## Coiled-coil and C2 domain-containing protein 1B (Cc2d1b), Rattus norvegicus

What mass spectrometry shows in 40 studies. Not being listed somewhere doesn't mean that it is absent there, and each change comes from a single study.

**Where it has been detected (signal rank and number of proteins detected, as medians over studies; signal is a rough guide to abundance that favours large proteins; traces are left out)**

neurointermediate lobe of pituitary — rank 1000 of 7400 (2 studies, 570 to 1400)
NR8383 cells — rank 1200 of 6000 (1 study)
bone marrow mesenchymal stromal cells — rank 1300 of 7300 (1 study)
heart primordium — rank 1600 of 7200 (1 study)
spinal cord — rank 1600 of 5500 (4 studies, 1200 to 2000)
primitive heart tube — rank 1800 of 7100 (1 study)
trigeminal ganglion — rank 1600 of 4800 (1 study)
PC12 cells — rank 1300 of 2900 (2 studies, 1200 to 1500)
INS-1 cells — rank 1800 of 5000 (1 study)
lateral septum — rank 1600 of 3800 (1 study)
skeletal muscle — rank 1200 of 1700 (1 study)
spleen — rank 1500 of 2600 (1 study)
heart — rank 2300 of 6400 (3 studies, 2200 to 3100)
INS-1E cells — rank 3100 of 10000 (1 study)
kidney — rank 2800 of 7300 (3 studies, 2700 to 3800)
left atrium — rank 2400 of 5600 (1 study)
lung — rank 2400 of 5100 (3 studies, 1800 to 2900)
INS-1 832/13 cells — rank 1900 of 3200 (1 study)
cerebellar white matter — rank 2400 of 4900 (1 study)
right atrium — rank 2600 of 5700 (1 study)
left ventricle — rank 2600 of 5400 (1 study)
right ventricle — rank 2600 of 5300 (1 study)
cardiomyocytes — rank 2700 of 5500 (1 study)
hippocampus — rank 3400 of 8000 (3 studies, 3000 to 3600)
brain — rank 2900 of 6100 (2 studies, 2400 to 3500)
oligodendrocyte precursor cells — rank 2200 of 3400 (1 study)
frontal cortex — rank 3200 of 6700 (1 study)
liver — rank 3000 of 5600 (2 studies, 2300 to 3700)
cultured neuronal cells — rank 3200 of 6300 (1 study)
testis — rank 3200 of 5600 (1 study)
spermatocytes — rank 3000 of 4300 (1 study)
cerebellum molecular layer — rank 3400 of 5100 (1 study)
submandibular gland — rank 3200 of 4700 (1 study)
kidney tubules — rank 3900 of 5900 (1 study)

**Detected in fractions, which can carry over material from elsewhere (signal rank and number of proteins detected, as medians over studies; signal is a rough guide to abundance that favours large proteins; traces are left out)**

INS-1E cells, cytoplasm — rank 1500 of 6800 (1 study)

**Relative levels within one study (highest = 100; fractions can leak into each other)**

fractions of INS-1E cells: cytoplasm 100, whole 34, membranes 5, nucleus 5

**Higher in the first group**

3 days of differentiation vs undifferentiated myoblasts, in membrane-enriched fraction of rat L6 myoblast cell line differentiated into myotubes: 1.4× (n=3)
7-day myotubes vs undifferentiated myoblasts, in membrane-enriched fraction of rat L6 myoblast cell line differentiated into myotubes: 1.6× (n=3)
Tbx18 transduction vs GFP transduction, in neonatal rat ventricular myocytes in culture: 1.3× (n=5)
ATG5 knockout vs wild type, in rat PC12 cells (total cell lysate): 3.4× (n=3)

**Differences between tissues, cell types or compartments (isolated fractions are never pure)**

cardiac fibroblasts vs cardiomyocytes, in Rattus norvegicus: 2.9× higher (n=3)
cytoplasm vs total lysate, in Rattus norvegicus INS-1E cells: 2.2× higher (n=3)
membrane fraction vs total lysate, in Rattus norvegicus INS-1E cells: 8× lower (n=3)
nucleus vs total lysate, in Rattus norvegicus INS-1E cells: 7.4× lower (n=3)
skeletal muscle vs heart, in Rattus norvegicus: 3.2× higher (n=8, technical repeats)